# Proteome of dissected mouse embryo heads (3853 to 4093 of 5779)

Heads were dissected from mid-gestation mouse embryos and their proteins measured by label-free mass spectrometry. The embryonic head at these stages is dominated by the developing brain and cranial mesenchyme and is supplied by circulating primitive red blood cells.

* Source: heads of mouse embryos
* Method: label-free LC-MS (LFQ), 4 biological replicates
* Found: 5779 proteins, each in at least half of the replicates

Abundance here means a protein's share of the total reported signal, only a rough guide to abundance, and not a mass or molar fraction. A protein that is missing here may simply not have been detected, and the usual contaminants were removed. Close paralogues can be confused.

3853. Foxred1 FAD-dependent oxidoreductase domain-containing protein 1 | 11 ppm
3854. Amn Protein amnionless | 11 ppm, found in 2 of 4
3855. Prodh Proline dehydrogenase 1, mitochondrial | 11 ppm
3856. Gpn3 GPN-loop GTPase 3 | 11 ppm
3857. Fastkd2 FAST kinase domain-containing protein 2, mitochondrial | 11 ppm
3858. Trim25 E3 ubiquitin/ISG15 ligase TRIM25 | 11 ppm, found in 3 of 4
3859. Cdk8/Cdk19 Cyclin-dependent kinase 8 | 11 ppm
3860. Usp16 Ubiquitin carboxyl-terminal hydrolase 16 | 11 ppm
3861. Ess2 Splicing factor ESS-2 homolog | 11 ppm
3862. Dus2 tRNA-dihydrouridine(20) synthase [NAD(P)+]-like | 11 ppm, found in 3 of 4
3863. Apoo MICOS complex subunit Mic26 | 11 ppm, found in 3 of 4
3864. Cbr4 3-oxoacyl-[acyl-carrier-protein] reductase | 11 ppm
3865. Surf2 Surfeit locus protein 2 | 11 ppm
3866. Zng1 Zinc-regulated GTPase metalloprotein activator 1 | 11 ppm
3867. Rabggtb Geranylgeranyl transferase type-2 subunit beta | 11 ppm
3868. Srek1 Splicing regulatory glutamine/lysine-rich protein 1 | 11 ppm
3869. Osbpl9 Oxysterol-binding protein-related protein 9 | 11 ppm
3870. Amdhd2 N-acetylglucosamine-6-phosphate deacetylase | 11 ppm
3871. Plbd2 Putative phospholipase B-like 2 | 11 ppm
3872. Use1 Vesicle transport protein USE1 | 11 ppm
3873. Jarid2 Protein Jumonji | 11 ppm
3874. Cnot11 CCR4-NOT transcription complex subunit 11 | 11 ppm
3875. Ccna2 Cyclin-A2 | 11 ppm
3876. Dph2 2-(3-amino-3-carboxypropyl)histidine synthase subunit 2 | 11 ppm
3877. Araf Serine/threonine-protein kinase A-Raf | 11 ppm
3878. Sord Sorbitol dehydrogenase | 11 ppm
3879. Yipf5 Protein YIPF5 | 11 ppm
3880. Hmox1 Heme oxygenase 1 | 11 ppm
3881. Lmna Prelamin-A/C | 11 ppm
3882. Zyg11b Protein zyg-11 homolog B | 11 ppm
3883. Slc7a6 Y+L amino acid transporter 2 | 11 ppm, found in 3 of 4
3884. Sh3glb2 Endophilin-B2 | 11 ppm
3885. Mtf2 Metal-response element-binding transcription factor 2 | 11 ppm
3886. Trappc12 Trafficking protein particle complex subunit 12 | 11 ppm
3887. Spice1 Spindle and centriole-associated protein 1 | 11 ppm
3888. Zfp644 Zinc finger protein 644 | 11 ppm
3889. Hykk Hydroxylysine kinase | 11 ppm
3890. Dtd2 D-aminoacyl-tRNA deacylase 2 | 11 ppm
3891. Ung Uracil-DNA glycosylase | 11 ppm
3892. Tmed5 Transmembrane emp24 domain-containing protein 5 | 11 ppm
3893. Ambra1 Activating molecule in BECN1-regulated autophagy protein 1 | 11 ppm
3894. Ensa Alpha-endosulfine | 11 ppm
3895. Rasip1 Ras-interacting protein 1 | 11 ppm
3896. Nfya Nuclear transcription factor Y subunit alpha | 11 ppm
3897. Lrch2 Leucine-rich repeat and calponin homology domain-containing protein 2 | 11 ppm
3898. Bcl9 B-cell CLL/lymphoma 9 protein | 11 ppm
3899. Fam193b Protein FAM193B | 11 ppm
3900. Csnk1g3 Casein kinase I isoform gamma-3 | 11 ppm
3901. Fancd2 Fanconi anemia group D2 protein homolog | 11 ppm
3902. Mettl2 tRNA N(3)-cytidine methyltransferase METTL2 | 11 ppm
3903. Cdk13 Cyclin-dependent kinase 13 | 11 ppm
3904. Cox15 Heme A synthase COX15 | 11 ppm
3905. Q922M7 Ashwin | 11 ppm
3906. Ly75 Lymphocyte antigen 75 | 11 ppm
3907. Cers2 Ceramide synthase 2 | 11 ppm, found in 3 of 4
3908. Coa3 Cytochrome c oxidase assembly factor 3 homolog, mitochondrial | 11 ppm
3909. Hs2st1 Heparan sulfate 2-O-sulfotransferase 1 | 11 ppm
3910. Smn1 Survival motor neuron protein | 10 ppm
3911. Fsd1 Fibronectin type III and SPRY domain-containing protein 1 | 10 ppm
3912. Nt5c 5'(3')-deoxyribonucleotidase, cytosolic type | 10 ppm
3913. Mmgt1 ER membrane protein complex subunit 5 | 10 ppm
3914. Nhlrc2 NHL repeat-containing protein 2 | 10 ppm
3915. Impa2 Inositol monophosphatase 2 | 10 ppm
3916. Agap1 Arf-GAP with GTPase, ANK repeat and PH domain-containing protein 1 | 10 ppm
3917. Mrpl32 Large ribosomal subunit protein bL32m | 10 ppm
3918. Tmem132a Transmembrane protein 132A | 10 ppm
3919. Tex30 Testis-expressed protein 30 | 10 ppm
3920. Snx9 Sorting nexin-9 | 10 ppm
3921. Mzt2 Mitotic-spindle organizing protein 2 | 10 ppm
3922. Tmed3 Transmembrane emp24 domain-containing protein 3 | 10 ppm
3923. Eef1akmt1 EEF1A lysine methyltransferase 1 | 10 ppm
3924. Ndufaf2 NADH dehydrogenase [ubiquinone] 1 alpha subcomplex assembly factor 2 | 10 ppm
3925. Dgkz Diacylglycerol kinase zeta | 10 ppm, found in 3 of 4
3926. Vma21 Vacuolar ATPase assembly integral membrane protein Vma21 | 10 ppm
3927. Haus7 HAUS augmin-like complex subunit 7 | 10 ppm
3928. Aldh3a2 Aldehyde dehydrogenase family 3 member A2 | 10 ppm
3929. Tle4 Transducin-like enhancer protein 4 | 10 ppm
3930. Plcl2 Inactive phospholipase C-like protein 2 | 10 ppm, found in 3 of 4
3931. Akr1e2 1,5-anhydro-D-fructose reductase | 10 ppm
3932. Hira Protein HIRA | 10 ppm
3933. Arfgef2 Brefeldin A-inhibited guanine nucleotide-exchange protein 2 | 10 ppm
3934. Arhgap12 Rho GTPase-activating protein 12 | 10 ppm
3935. Polr3d DNA-directed RNA polymerase III subunit RPC4 | 10 ppm
3936. Pecr Peroxisomal trans-2-enoyl-CoA reductase | 10 ppm, found in 3 of 4
3937. Sec24d SEC24 homolog D, COPII coat complex component | 10 ppm
3938. Kdm4a Lysine-specific demethylase 4A | 10 ppm
3939. Camsap3 Calmodulin-regulated spectrin-associated protein 3 | 10 ppm
3940. Pi4kb Phosphatidylinositol 4-kinase beta | 10 ppm
3941. 2410002F23Rik RIKEN cDNA 2410002F23 gene | 10 ppm
3942. Zc2hc1a Zinc finger C2HC domain-containing protein 1A | 10 ppm
3943. Tead2 Transcriptional enhancer factor TEF-4 | 10 ppm
3944. Gmds GDP-mannose 4,6 dehydratase | 10 ppm
3945. Mecp2 Methyl-CpG-binding protein 2 | 10 ppm
3946. Tuba4a Tubulin alpha-4A chain | 10 ppm
3947. Med22 Mediator of RNA polymerase II transcription subunit 22 | 10 ppm
3948. Spen Msx2-interacting protein | 10 ppm
3949. Smg8 Nonsense-mediated mRNA decay factor SMG8 | 10 ppm
3950. Stxbp6 Syntaxin-binding protein 6 | 10 ppm
3951. Nr6a1 Nuclear receptor subfamily 6 group A member 1 | 10 ppm
3952. Timm8b Mitochondrial import inner membrane translocase subunit Tim8 B | 10 ppm, found in 2 of 4
3953. Nsmce2 E3 SUMO-protein ligase NSE2 | 10 ppm
3954. env Envelope polyprotein | 10 ppm, found in 3 of 4
3955. Ndufa11 NADH dehydrogenase [ubiquinone] 1 alpha subcomplex subunit 11 | 10 ppm
3956. Abhd12 Lysophosphatidylserine lipase ABHD12 | 10 ppm
3957. Spata31d1d Spermatogenesis associated 31 subfamily D, member 1D | 10 ppm
3958. Stxbp1 Syntaxin-binding protein 1 | 10 ppm
3959. Jade3 Protein Jade-3 | 10 ppm
3960. Rbck1 RanBP-type and C3HC4-type zinc finger-containing protein 1 | 10 ppm
3961. Gle1 mRNA export factor GLE1 | 10 ppm
3962. Pan2 PAN2-PAN3 deadenylation complex catalytic subunit Pan2 | 10 ppm
3963. Rnf126 E3 ubiquitin-protein ligase RNF126 | 10 ppm
3964. Herc1 HECT-type E3 ubiquitin transferase | 10 ppm
3965. Rpl37 Large ribosomal subunit protein eL37 | 10 ppm
3966. Zeb1 Zinc finger E-box-binding homeobox 1 | 10 ppm
3967. Psmc3ip Homologous-pairing protein 2 homolog | 10 ppm
3968. Agap3 Arf-GAP with GTPase, ANK repeat and PH domain-containing protein 3 | 10 ppm
3969. Arln Sarcoplasmic/endoplasmic reticulum calcium ATPase regulator ARLN | 10 ppm
3970. Senp1 Sentrin-specific protease 1 | 10 ppm
3971. Nsmaf Protein FAN | 10 ppm
3972. Kri1 Protein KRI1 homolog | 10 ppm
3973. Mvk Mevalonate kinase | 10 ppm
3974. Ascc2 Activating signal cointegrator 1 complex subunit 2 | 10 ppm
3975. Pawr PRKC apoptosis WT1 regulator protein | 10 ppm
3976. Paxip1 PAX-interacting protein 1 | 10 ppm
3977. Scfd2 Sec1 family domain-containing protein 2 | 10 ppm
3978. Cybc1 Cytochrome b-245 chaperone 1 | 10 ppm
3979. Atp7a Copper-transporting ATPase 1 | 10 ppm
3980. Cdca5 Sororin | 10 ppm
3981. Csnk1e Casein kinase I isoform epsilon | 10 ppm
3982. Ice2 Little elongation complex subunit 2 | 10 ppm
3983. Txndc15 Thioredoxin domain-containing protein 15 | 10 ppm
3984. Pcbd1 Pterin-4-alpha-carbinolamine dehydratase | 10 ppm, found in 3 of 4
3985. Gpt2 Alanine aminotransferase 2 | 10 ppm
3986. Wasf1 Actin-binding protein WASF1 | 10 ppm, found in 3 of 4
3987. Q5EBG8 Uncharacterized protein C1orf50 homolog | 10 ppm
3988. Lcmt1 Leucine carboxyl methyltransferase 1 | 10 ppm
3989. Pomp Proteasome maturation protein | 10 ppm
3990. E2f4 Transcription factor E2F4 | 10 ppm
3991. Fam91a1 Protein FAM91A1 | 10 ppm
3992. Ago1 Protein argonaute-1 | 10 ppm
3993. Bphl Serine hydrolase BPHL | 10 ppm
3994. Sumo3 Small ubiquitin-related modifier 3 | 10 ppm
3995. Lmf2 Lipase maturation factor 2 | 9.9 ppm
3996. Lrba Lipopolysaccharide-responsive and beige-like anchor protein | 9.9 ppm
3997. Snap29 Synaptosomal-associated protein 29 | 9.9 ppm
3998. Parl Presenilin-associated rhomboid-like protein, mitochondrial | 9.9 ppm, found in 3 of 4
3999. Abcc1 Multidrug resistance-associated protein 1 | 9.9 ppm, found in 3 of 4
4000. Ndufaf7 Protein arginine methyltransferase NDUFAF7, mitochondrial | 9.9 ppm
4001. Fam107b Protein FAM107B | 9.9 ppm
4002. Kdelr1/Kdelr2 ER lumen protein-retaining receptor 1 | 9.9 ppm
4003. Txn2 Thioredoxin, mitochondrial | 9.9 ppm
4004. Mrpl27 Large ribosomal subunit protein bL27m | 9.9 ppm
4005. Arpin Arpin | 9.9 ppm
4006. Carhsp1 Calcium-regulated heat stable protein 1 | 9.9 ppm
4007. Msantd2 Myb/SANT-like DNA-binding domain-containing protein 2 | 9.8 ppm
4008. Cep192 Centrosomal protein 192 | 9.8 ppm
4009. Limd1 LIM domain-containing protein 1 | 9.8 ppm
4010. Pou3f2 POU domain, class 3, transcription factor 2 | 9.8 ppm
4011. Nrp2 Neuropilin-2 | 9.8 ppm
4012. Fam32a Protein FAM32A | 9.8 ppm, found in 3 of 4
4013. Gclm Glutamate--cysteine ligase regulatory subunit | 9.8 ppm
4014. Wdr73 Integrator complex assembly factor WDR73 | 9.8 ppm
4015. Asah1 Acid ceramidase | 9.8 ppm
4016. Limk2 LIM domain kinase 2 | 9.8 ppm
4017. Anxa11 Annexin A11 | 9.8 ppm
4018. Gosr2 Golgi SNAP receptor complex member 2 | 9.8 ppm, found in 3 of 4
4019. Lamtor3 Ragulator complex protein LAMTOR3 | 9.8 ppm
4020. Smg7 Nonsense-mediated mRNA decay factor SMG7 | 9.8 ppm
4021. Cd34 Hematopoietic progenitor cell antigen CD34 | 9.8 ppm, found in 3 of 4
4022. Gripap1 GRIP1-associated protein 1 | 9.8 ppm
4023. Trub1 Pseudouridylate synthase TRUB1 | 9.8 ppm, found in 3 of 4
4024. Exoc7 Exocyst complex component 7 | 9.8 ppm
4025. Kank2 KN motif and ankyrin repeat domain-containing protein 2 | 9.7 ppm
4026. Terf1 Telomeric repeat-binding factor 1 | 9.7 ppm
4027. Kat8 Histone acetyltransferase KAT8 | 9.7 ppm
4028. Phf8 Histone lysine demethylase PHF8 | 9.7 ppm
4029. Cnpy3 Protein canopy homolog 3 | 9.7 ppm
4030. Arhgef40 Rho guanine nucleotide exchange factor 40 | 9.7 ppm
4031. Commd10 COMM domain-containing protein 10 | 9.7 ppm
4032. Commd6 COMM domain-containing protein 6 | 9.7 ppm, found in 3 of 4
4033. Ptpra Receptor-type tyrosine-protein phosphatase alpha | 9.7 ppm
4034. Ufsp2 Ufm1-specific protease 2 | 9.7 ppm
4035. Rassf2 Ras association domain-containing protein 2 | 9.7 ppm
4036. Bcas3 BCAS3 microtubule associated cell migration factor | 9.7 ppm
4037. Gba1 Lysosomal acid glucosylceramidase | 9.7 ppm
4038. Rcor1 REST corepressor 1 | 9.7 ppm
4039. Mavs Mitochondrial antiviral-signaling protein | 9.7 ppm
4040. Plscr3 Phospholipid scramblase 3 | 9.7 ppm
4041. Ptpn9 Tyrosine-protein phosphatase non-receptor type 9 | 9.7 ppm
4042. Ethe1 Persulfide dioxygenase ETHE1, mitochondrial | 9.7 ppm
4043. Hbb-b2 Hemoglobin subunit beta-2 | 9.6 ppm, found in 3 of 4
4044. Ttc9c Tetratricopeptide repeat protein 9C | 9.6 ppm
4045. Pgap1 GPI inositol-deacylase | 9.6 ppm
4046. Gfer FAD-linked sulfhydryl oxidase ALR | 9.6 ppm
4047. Cenpv Centromere protein V | 9.6 ppm
4048. Cyb5r1 NADH-cytochrome b5 reductase 1 | 9.6 ppm
4049. Zfand5 AN1-type zinc finger protein 5 | 9.6 ppm
4050. Paat ATPase PAAT | 9.6 ppm, found in 3 of 4
4051. Polr3k DNA-directed RNA polymerase III subunit RPC10 | 9.6 ppm
4052. Brd1 Bromodomain-containing protein 1 | 9.6 ppm
4053. Mob3a MOB kinase activator 3A | 9.6 ppm
4054. Znf280d Zinc finger protein 280D | 9.5 ppm
4055. Tssc4 U5 small nuclear ribonucleoprotein TSSC4 | 9.5 ppm
4056. Slc35a4 | 9.5 ppm
4057. Foxp1 Forkhead box protein P1 | 9.5 ppm, found in 3 of 4
4058. Pofut2 GDP-fucose protein O-fucosyltransferase 2 | 9.5 ppm
4059. Pbx3 Pre-B-cell leukemia transcription factor 3 | 9.5 ppm, found in 3 of 4
4060. Tmem126a Transmembrane protein 126A | 9.5 ppm
4061. Nme3 Nucleoside diphosphate kinase 3 | 9.5 ppm
4062. Mrpl18 Large ribosomal subunit protein uL18m | 9.5 ppm
4063. Tfdp1 Transcription factor Dp-1 | 9.5 ppm
4064. Commd8 COMM domain-containing protein 8 | 9.5 ppm
4065. Zfp292 Zinc finger protein 292 | 9.5 ppm
4066. Ikbkg NF-kappa-B essential modulator | 9.5 ppm
4067. Pfkp ATP-dependent 6-phosphofructokinase, platelet type | 9.5 ppm
4068. Ube4a Ubiquitin conjugation factor E4 A | 9.5 ppm
4069. Cog2 Conserved oligomeric Golgi complex subunit 2 | 9.5 ppm
4070. Mrtfb Myocardin-related transcription factor B | 9.5 ppm
4071. Mfsd10 Major facilitator superfamily domain-containing protein 10 | 9.5 ppm
4072. Gltp Glycolipid transfer protein | 9.5 ppm
4073. Prkab1 5'-AMP-activated protein kinase subunit beta-1 | 9.4 ppm
4074. Taco1 Translational activator of cytochrome c oxidase 1 | 9.4 ppm
4075. Rilpl1 RILP-like protein 1 | 9.4 ppm
4076. Gtf2h1 General transcription factor IIH subunit 1 | 9.4 ppm
4077. Ndufa3 NADH dehydrogenase [ubiquinone] 1 alpha subcomplex subunit 3 | 9.4 ppm, found in 3 of 4
4078. Taf5l TAF5-like RNA polymerase II p300/CBP-associated factor-associated factor 65 kDa subunit 5L | 9.4 ppm
4079. Rela Transcription factor p65 | 9.4 ppm
4080. Vil1 Villin-1 | 9.4 ppm, found in 3 of 4
4081. Vamp8 Vesicle-associated membrane protein 8 | 9.4 ppm
4082. Stam2 Signal transducing adapter molecule 2 | 9.4 ppm
4083. Firrm FIGNL1-interacting regulator of recombination and mitosis | 9.4 ppm
4084. Ankmy2 Ankyrin repeat and MYND domain-containing protein 2 | 9.3 ppm
4085. Tdg G/T mismatch-specific thymine DNA glycosylase | 9.3 ppm
4086. Rpp25l Ribonuclease P protein subunit p25-like protein | 9.3 ppm
4087. Fiz1 Flt3-interacting zinc finger protein 1 | 9.3 ppm
4088. Chuk Inhibitor of nuclear factor kappa-B kinase subunit alpha | 9.3 ppm
4089. Crym Ketimine reductase mu-crystallin | 9.3 ppm, found in 3 of 4
4090. Pinx1 PIN2/TERF1-interacting telomerase inhibitor 1 | 9.3 ppm
4091. Atp11c Phospholipid-transporting ATPase 11C | 9.3 ppm
4092. Ergic2 Endoplasmic reticulum-Golgi intermediate compartment protein 2 | 9.3 ppm
4093. Upp1 Uridine phosphorylase 1 | 9.3 ppm